## Trdn (Triadin) in Rattus norvegicus

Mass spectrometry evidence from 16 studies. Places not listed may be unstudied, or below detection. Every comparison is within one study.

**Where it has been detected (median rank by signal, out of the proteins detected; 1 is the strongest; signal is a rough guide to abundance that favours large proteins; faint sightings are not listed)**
skeletal muscle; no. 300 of 2600 (2 studies, 270 to 320)
muscle; no. 300 of 1400 (1 study)
tibialis anterior muscle; no. 280 of 640 (1 study)
heart; no. 1100 of 4000 (7 studies, 120 to 2300)
cardiomyocytes; no. 1700 of 4000 (1 study)
heart left ventricle; no. 1700 of 3600 (2 studies, 1100 to 2300)
right ventricle; no. 2300 of 5300 (1 study)
left atrium; no. 2600 of 5600 (1 study)
testis; no. 1900 of 2800 (1 study)
right atrium; no. 2800 of 5700 (1 study)
left ventricle; no. 2900 of 5400 (1 study)

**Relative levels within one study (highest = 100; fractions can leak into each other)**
skeletal muscle 100, heart 14
skeletal muscle 100

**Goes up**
4 h after 13.5 min ischemia-reperfusion vs early time point, without preconditioning, in left ventricular myocardium of adult male Sprague-Dawley rats: 1.5-fold (n=8)

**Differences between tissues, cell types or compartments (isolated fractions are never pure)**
defect callus with scaffold vs contralateral bone, diabetic rats, 21 days, in femoral bone tissue of rats: 1.4-fold higher (n=4)
skeletal muscle vs heart, in Rattus norvegicus: 8.8-fold higher (n=8, technical repeats)
leg muscle vs kidney, in Rattus norvegicus: quantified only in leg muscle (n=4)